## LOC107959285, Elongation factor 1-beta 2 isoform X1 in Gossypium hirsutum

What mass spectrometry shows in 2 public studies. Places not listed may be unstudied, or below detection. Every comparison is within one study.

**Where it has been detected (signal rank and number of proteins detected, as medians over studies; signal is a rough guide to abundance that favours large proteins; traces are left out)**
- pollen, tetrad stage [#22 of 4400 (1 study)]
- pollen, uninucleate microspore stage [#29 of 4400 (1 study)]
- anther [#50 of 3100 (1 study)]
- pollen, binucleate microspore stage [#80 of 4500 (1 study)]
- leaf [#78 of 3000 (1 study)]
- mature pollen [#130 of 4400 (1 study)]
- pollen [#330 of 810 (1 study)]